**Mus musculus Adhesion G-protein coupled receptor G2 (Adgrg2)**

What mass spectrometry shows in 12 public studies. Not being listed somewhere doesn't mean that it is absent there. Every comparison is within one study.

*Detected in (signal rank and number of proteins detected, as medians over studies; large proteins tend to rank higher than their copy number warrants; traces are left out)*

* sperm; no. 720 of 4200 (1 study)
* skin fibroblasts; no. 2900 of 5400 (1 study)
* embryonic fibroblasts; no. 4000 of 8200 (3 studies, 2700 to 5900)
* gonadal adipose tissue; no. 4100 of 6400 (1 study)
* pancreatic cancer cells; no. 4500 of 7100 (1 study)
* brain; no. 4700 of 7400 (1 study)
* fibroblasts; no. 5400 of 7900 (1 study)

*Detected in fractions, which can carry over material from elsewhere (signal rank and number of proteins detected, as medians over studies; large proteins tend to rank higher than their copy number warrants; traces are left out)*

* embryonic fibroblasts, cell surface; no. 130 of 570 (1 study)

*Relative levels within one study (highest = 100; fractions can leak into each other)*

* heart 100, brain 18, gonadal adipose tissue 14, subcutaneous white adipose tissue 8, down to stomach 5

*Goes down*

* Slc6a6 (TauT) knockout vs wild type [Lin-negative leukemia stem cells sorted from spleens of leukemic mice]: 3-fold (n=5)
* high-fat diet vs control diet [visceral white adipose tissue of adult male C57BL/6 mice]: quantified only in control diet (n=6)

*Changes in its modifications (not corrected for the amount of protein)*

* S1002 phosphorylation (Q8CJ12): Fgfr2 lacking exon 18 overexpression vs GFP [mouse NMuMG mammary epithelial cells stably expressing the indicated construct]: 2.3-fold lower (n=4)
* S1002 phosphorylation (Q8CJ12): Fgfr2 lacking exon 18 vs full-length Fgfr2 [mouse NMuMG mammary epithelial cells stably expressing the indicated construct]: 2-fold lower (n=4)